== Proteins co-purified with V5-tagged Put6 (FMP32) from Saccharomyces cerevisiae mitochondria ==

Put6 (gene FMP32) and Put7 (gene YLR283W) are yeast relatives of human MCUR1, which in mammals helps assemble the mitochondrial calcium uniporter. In yeast, which lacks the uniporter, they sit in the inner mitochondrial membrane and take part in regulating proline metabolism. Crude mitochondria from put6Δ yeast carrying either a plasmid for V5-tagged Put6 or an empty vector were solubilized, and anti-V5 immunoprecipitates were compared by label-free mass spectrometry.

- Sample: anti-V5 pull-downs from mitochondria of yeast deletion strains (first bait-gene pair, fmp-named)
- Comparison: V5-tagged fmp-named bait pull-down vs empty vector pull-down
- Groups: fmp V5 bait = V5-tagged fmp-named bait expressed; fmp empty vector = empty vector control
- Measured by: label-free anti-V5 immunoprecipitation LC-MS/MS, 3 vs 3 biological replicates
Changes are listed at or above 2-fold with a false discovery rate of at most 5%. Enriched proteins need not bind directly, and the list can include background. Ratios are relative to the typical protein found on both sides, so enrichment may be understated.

Of 810 proteins tested, 5 were enriched.

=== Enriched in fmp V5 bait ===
Protein FMP32, mitochondrial (FMP32): 30000-fold, 3/3 agree; Uncharacterized protein YLR283W, mitochondrial (YLR283W): 750-fold, 3/3 agree; ADP,ATP carrier protein 2 (PET9): 18-fold, 3/3 agree; Glutamate--tRNA ligase, mitochondrial (MSE1): 6.9-fold, 3/3 agree; Mitochondrial import receptor subunit TOM70 (TOM70): 5.4-fold, 3/3 agree.

Besides the bait, the uncharacterized mitochondrial protein YLR283W (Put7) is strongly enriched, consistent with the two forming a hetero-oligomeric complex. The ADP/ATP carrier PET9 and the import receptor TOM70 are abundant mitochondrial membrane proteins and may be nonspecific binders rather than complex members.